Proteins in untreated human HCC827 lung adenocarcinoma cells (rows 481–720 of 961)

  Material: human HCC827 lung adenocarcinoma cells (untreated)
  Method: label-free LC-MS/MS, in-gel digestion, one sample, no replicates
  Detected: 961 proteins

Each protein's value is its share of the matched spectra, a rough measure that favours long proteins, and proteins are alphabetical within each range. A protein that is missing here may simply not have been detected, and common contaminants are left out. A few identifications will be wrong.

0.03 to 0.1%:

| symbol | protein |
| --- | --- |
| ACAA1 | 3-ketoacyl-CoA thiolase, peroxisomal |
| ACAD9 | Complex I assembly factor ACAD9, mitochondrial |
| ACADM | Medium-chain specific acyl-CoA dehydrogenase, mitochondrial |
| ACAT2 | Acetyl-CoA acetyltransferase, cytosolic |
| ACP1 | Low molecular weight phosphotyrosine protein phosphatase |
| ACTR2 | Actin-related protein 2 |
| ACTR3 | Actin-related protein 3 |
| ADAR | Double-stranded RNA-specific adenosine deaminase |
| ADSS2 | Adenylosuccinate synthetase isozyme 2 |
| AFDN | Afadin |
| AGPS | Alkyldihydroxyacetonephosphate synthase, peroxisomal |
| AIMP1 | Aminoacyl tRNA synthase complex-interacting multifunctional protein 1 |
| AIMP2 | Aminoacyl tRNA synthase complex-interacting multifunctional protein 2 |
| AK1 | Adenylate kinase isoenzyme 1 |
| AK4 | Adenylate kinase 4, mitochondrial |
| AKR1A1 | Aldo-keto reductase family 1 member A1 |
| ALYREF | THO complex subunit 4 |
| AP2A2 | AP-2 complex subunit alpha-2 |
| API5 | Apoptosis inhibitor 5 |
| APOL2 | Apolipoprotein L2 |
| ARF4 | ADP-ribosylation factor 4 |
| ARHGAP1 | Rho GTPase-activating protein 1 |
| ARHGAP17 | Rho GTPase-activating protein 17 |
| ATAD3A | ATPase family AAA domain-containing protein 3A |
| ATP5PD | ATP synthase peripheral stalk subunit d, mitochondrial |
| BCCIP | BRCA2 and CDKN1A-interacting protein |
| BSG | Basigin |
| BZW2 | eIF5-mimic protein 1 |
| CALU | Calumenin |
| CAPZA1 | F-actin-capping protein subunit alpha-1 |
| CCAR2 | Cell cycle and apoptosis regulator protein 2 |
| CDC37 | Hsp90 co-chaperone Cdc37 |
| CDC42 | Cell division control protein 42 homolog |
| CDH1 | Cadherin-1 |
| CHCHD3 | MICOS complex subunit MIC19 |
| CIAPIN1 | Anamorsin |
| CLIC1 | Chloride intracellular channel protein 1 |
| CLTC | Clathrin heavy chain 1 |
| CNP | 2',3'-cyclic-nucleotide 3'-phosphodiesterase |
| CPOX | Oxygen-dependent coproporphyrinogen-III oxidase, mitochondrial |
| CRYZ | Quinone oxidoreductase |
| CSDE1 | Cold shock domain-containing protein E1 |
| CSTB | Cystatin-B |
| CTSB | Cathepsin B |
| CXADR | Coxsackievirus and adenovirus receptor |
| CYCS | Cytochrome c |
| DAP3 | Small ribosomal subunit protein mS29 |
| DBI | Acyl-CoA-binding protein |
| DHX15 | ATP-dependent RNA helicase DHX15 |
| DKFZp686J1372 | Epididymis luminal protein 189 |
| DLAT | Dihydrolipoyllysine-residue acetyltransferase component of pyruvate dehydrogenase complex, mitochondrial |
| DLD | Dihydrolipoyl dehydrogenase, mitochondrial |
| DNAJA2 | DnaJ homolog subfamily A member 2 |
| DPM1 | Dolichol-phosphate mannosyltransferase subunit 1 |
| DPP3 | Dipeptidyl peptidase 3 |
| DYNC1LI2 | Cytoplasmic dynein 1 light intermediate chain 2 |
| ECHS1 | Enoyl-CoA hydratase, mitochondrial |
| ECPAS | Proteasome adapter and scaffold protein ECM29 |
| EIF2S1 | Eukaryotic translation initiation factor 2 subunit 1 |
| EIF2S2 | Eukaryotic translation initiation factor 2 subunit 2 |
| EIF2S3B | Eukaryotic translation initiation factor 2 subunit 3B |
| EIF3B | Eukaryotic translation initiation factor 3 subunit B |
| EIF4G2 | Eukaryotic translation initiation factor 4 gamma 2 |
| EIF4H | Eukaryotic translation initiation factor 4H |
| EIF5 | Eukaryotic translation initiation factor 5 |
| ELAC2 | Zinc phosphodiesterase ELAC protein 2 |
| EPHX1 | Epoxide hydrolase 1 |
| EPS8 | Epidermal growth factor receptor kinase substrate 8 |
| ETFB | Electron transfer flavoprotein subunit beta |
| FARSB | Phenylalanine--tRNA ligase beta subunit |
| FEN1 | Flap endonuclease 1 |
| FKBP1A | Peptidyl-prolyl cis-trans isomerase FKBP1A |
| FTH1 | Ferritin heavy chain |
| FTO | Alpha-ketoglutarate-dependent dioxygenase FTO |
| FUBP3 | Far upstream element-binding protein 3 |
| G3BP2 | Ras GTPase-activating protein-binding protein 2 |
| GLO1 | Lactoylglutathione lyase |
| GLOD4 | Glyoxalase domain-containing protein 4 |
| GOLPH3 | Golgi phosphoprotein 3 |
| GOT1 | Aspartate aminotransferase, cytoplasmic |
| GSS | Glutathione synthetase |
| H1-2 | Histone H1.2 |
| H1-5 | Histone H1.5 |
| H2BC3 | Histone H2B type 1-B |
| H3-4 | Histone H3.1t |
| HAT1 | Histone acetyltransferase type B catalytic subunit |
| HK1 | Hexokinase-1 |
| HMGB1 | High mobility group protein B1 |
| HMGB1P1 | High mobility group protein B1-like 1 |
| HMGB3 | High mobility group protein B3 |
| HMOX2 | Heme oxygenase 2 |
| HNRNPR | Heterogeneous nuclear ribonucleoprotein R |
| HPGD | 15-hydroxyprostaglandin dehydrogenase [NAD(+)] |
| HSD17B12 | Very-long-chain 3-oxoacyl-CoA reductase |
| HSP90B2P | Putative endoplasmin-like protein |
| IARS2 | Isoleucine--tRNA ligase, mitochondrial |
| ICAM1 | Intercellular adhesion molecule 1 |
| IDH3A | Isocitrate dehydrogenase [NAD] subunit alpha, mitochondrial |
| IGF2BP1 | Insulin-like growth factor 2 mRNA-binding protein 1 |
| INF2 | Inverted formin-2 |
| IPO9 | Importin-9 |
| ITGA2 | Integrin alpha-2 |
| ITGA5 | Integrin alpha-5 |
| KTN1 | Kinectin |
| LANCL2 | LanC-like protein 2 |
| LASP1 | LIM and SH3 domain protein 1 |
| LETM1 | Mitochondrial proton/calcium exchanger protein |
| LONP1 | Lon protease homolog, mitochondrial |
| MAP2K1 | Dual specificity mitogen-activated protein kinase kinase 1 |
| MAPK1 | Mitogen-activated protein kinase 1 |
| MAPRE1 | Microtubule-associated protein RP/EB family member 1 |
| MARCKS | Myristoylated alanine-rich C-kinase substrate |
| MAT2A | S-adenosylmethionine synthase isoform type-2 |
| MAT2B | Methionine adenosyltransferase 2 subunit beta |
| MCM3 | DNA replication licensing factor MCM3 |
| MCM5 | DNA replication licensing factor MCM5 |
| MCM6 | DNA replication licensing factor MCM6 |
| MTA2 | Metastasis-associated protein MTA2 |
| MTCH2 | Mitochondrial carrier homolog 2 |
| MTHFD2 | Bifunctional methylenetetrahydrofolate dehydrogenase/cyclohydrolase, mitochondrial |
| MYH11 | Myosin-11 |
| MYL6 | Myosin light polypeptide 6 |
| MYO1B | Unconventional myosin-Ib |
| NAP1L1 | Nucleosome assembly protein 1-like 1 |
| NDRG1 | Protein NDRG1 |
| NDUFS1 | NADH-ubiquinone oxidoreductase 75 kDa subunit, mitochondrial |
| NME2 | Nucleoside diphosphate kinase B |
| NMES1 | Normal mucosa of esophagus-specific gene 1 protein |
| NSDHL | Sterol-4-alpha-carboxylate 3-dehydrogenase, decarboxylating |
| NSFL1C | NSFL1 cofactor p47 |
| NT5E | 5'-nucleotidase |
| OCIAD2 | OCIA domain-containing protein 2 |
| OGDH | 2-oxoglutarate dehydrogenase complex component E1 |
| OTUB1 | Ubiquitin thioesterase OTUB1 |
| P62158 |  |
| PABPC4 | Polyadenylate-binding protein 4 |
| PDCD6 | Programmed cell death protein 6 |
| PDLIM1 | PDZ and LIM domain protein 1 |
| PDS5A | Sister chromatid cohesion protein PDS5 homolog A |
| PFAS | Phosphoribosylformylglycinamidine synthase |
| PGAM5 | Serine/threonine-protein phosphatase PGAM5, mitochondrial |
| PGLS | 6-phosphogluconolactonase |
| PMPCA | Mitochondrial-processing peptidase subunit alpha |
| PMPCB | Mitochondrial-processing peptidase subunit beta |
| PON2 | Serum paraoxonase/arylesterase 2 |
| PRKAR2A | cAMP-dependent protein kinase type II-alpha regulatory subunit |
| PRPF19 | Pre-mRNA-processing factor 19 |
| PRPS1 | Ribose-phosphate pyrophosphokinase 1 |
| PRPSAP2 | Phosphoribosyl pyrophosphate synthase-associated protein 2 |
| PSMA3 | Proteasome subunit alpha type-3 |
| PSMA4 | Proteasome subunit alpha type-4 |
| PSMA5 | Proteasome subunit alpha type-5 |
| PSMA7 | Proteasome subunit alpha type-7 |
| PSMA8 | Proteasome subunit alpha-type 8 |
| PSMB2 | Proteasome subunit beta type-2 |
| PSMB6 | Proteasome subunit beta type-6 |
| PSMD13 | 26S proteasome non-ATPase regulatory subunit 13 |
| PSMD3 | 26S proteasome non-ATPase regulatory subunit 3 |
| PSMD7 | 26S proteasome non-ATPase regulatory subunit 7 |
| PSPC1 | Paraspeckle component 1 |
| PSPH | Phosphoserine phosphatase |
| PTGES2 | Prostaglandin E synthase 2 |
| PUF60 | Poly(U)-binding-splicing factor PUF60 |
| RAB11A | Ras-related protein Rab-11A |
| RALA | Ras-related protein Ral-A |
| RAN | GTP-binding nuclear protein Ran |
| RAP1A | Ras-related protein Rap-1A |
| RBBP7 | Histone-binding protein RBBP7 |
| RBM14 | RNA-binding protein 14 |
| RBM47 | RNA-binding protein 47 |
| RCC2 | Protein RCC2 |
| RFC4 | Replication factor C subunit 4 |
| RNASET2 | Ribonuclease T2 |
| RNPEP | Aminopeptidase B |
| RO60 | RNA-binding protein RO60 |
| RPL10 | Large ribosomal subunit protein uL16 |
| RPL14 | Large ribosomal subunit protein eL14 |
| RPL15 | Large ribosomal subunit protein eL15 |
| RPL18 | Large ribosomal subunit protein eL18 |
| RPL18A | Large ribosomal subunit protein eL20 |
| RPL22 | Large ribosomal subunit protein eL22 |
| RPL23 | Large ribosomal subunit protein uL14 |
| RPL26L1 | Ribosomal protein uL24-like |
| RPL3 | Large ribosomal subunit protein uL3 |
| RPL31 | Large ribosomal subunit protein eL31 |
| RPL32 | Large ribosomal subunit protein eL32 |
| RPL37A | Large ribosomal subunit protein eL43 |
| RPL38 | Large ribosomal subunit protein eL38 |
| RPRD1B | Regulation of nuclear pre-mRNA domain-containing protein 1B |
| RPS10 | Small ribosomal subunit protein eS10 |
| RPS10P5 | Putative ribosomal protein eS10-like |
| RPS17 | Small ribosomal subunit protein eS17 |
| RPS21 | Small ribosomal subunit protein eS21 |
| RPS24 | Small ribosomal subunit protein eS24 |
| RPS26P11 | Putative ribosomal protein eS26-like |
| RPS5 | Small ribosomal subunit protein uS7 |
| RSL1D1 | Ribosomal L1 domain-containing protein 1 |
| SAR1A | Small COPII coat GTPase SAR1A |
| SCRIB | Protein scribble homolog |
| SDCBP | Syntenin-1 |
| SEC23A | Protein transport protein Sec23A |
| SEC24C | Protein transport protein Sec24C |
| SEPTIN11 | Septin-11 |
| SEPTIN9 | Septin-9 |
| SF3A3 | Splicing factor 3A subunit 3 |
| SF3B2 | Splicing factor 3B subunit 2 |
| SLC25A24 | Mitochondrial adenyl nucleotide antiporter SLC25A24 |
| SLC25A4 | ADP/ATP translocase 1 |
| SMS | Spermine synthase |
| SNRPD2 | Small nuclear ribonucleoprotein Sm D2 |
| SORD | Sorbitol dehydrogenase |
| SPR | Sepiapterin reductase |
| SRP72 | Signal recognition particle subunit SRP72 |
| SSBP1 | Single-stranded DNA-binding protein, mitochondrial |
| SSRP1 | FACT complex subunit SSRP1 |
| ST13 | Hsc70-interacting protein |
| STXBP2 | Syntaxin-binding protein 2 |
| SUB1 | Activated RNA polymerase II transcriptional coactivator p15 |
| SUCLG2 | Succinate--CoA ligase [GDP-forming] subunit beta, mitochondrial |
| TACSTD2 | Tumor-associated calcium signal transducer 2 |
| TEX10 | Testis-expressed protein 10 |
| THOC2 | THO complex subunit 2 |
| TJP2 | Tight junction protein 2 |
| TNPO1 | Transportin-1 |
| TNPO3 | Transportin-3 |
| TOMM34 | Mitochondrial import receptor subunit TOM34 |
| TPD52 | Tumor protein D52 |
| TRMT6 | tRNA (adenine(58)-N(1))-methyltransferase non-catalytic subunit TRM6 |
| TWF2 | Twinfilin-2 |
| UBA6 | Ubiquitin-like modifier-activating enzyme 6 |
| UBE2N | Ubiquitin-conjugating enzyme E2 N |
| UCHL3 | Ubiquitin carboxyl-terminal hydrolase isozyme L3 |
| UMPS | Uridine 5'-monophosphate synthase |
| UQCRC2 | Cytochrome b-c1 complex subunit 2, mitochondrial |
| USP7 | Ubiquitin carboxyl-terminal hydrolase 7 |
| VAPA | Vesicle-associated membrane protein-associated protein A |
| VAPB | Vesicle-associated membrane protein-associated protein B/C |
| VBP1 | Prefoldin subunit 3 |
| XRN2 | 5'-3' exoribonuclease 2 |
| ZYX | Zyxin |